Cricetulus griseus Bcap31 B-cell receptor-associated protein

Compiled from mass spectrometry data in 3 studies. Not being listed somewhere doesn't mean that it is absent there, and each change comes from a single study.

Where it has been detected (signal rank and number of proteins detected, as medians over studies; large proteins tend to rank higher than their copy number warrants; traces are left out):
CHO-K1GS cells — rank 540 of 4700 (1 study)
CHO-K1 cells — rank 1800 of 4400 (3 studies, 1800 to 3500)

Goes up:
non-antibody-producing CHO-K1GS cells grown in shake-flask culture | stationary phase (168 h) vs exponential growth phase (96 h) | 1.6x (n=4)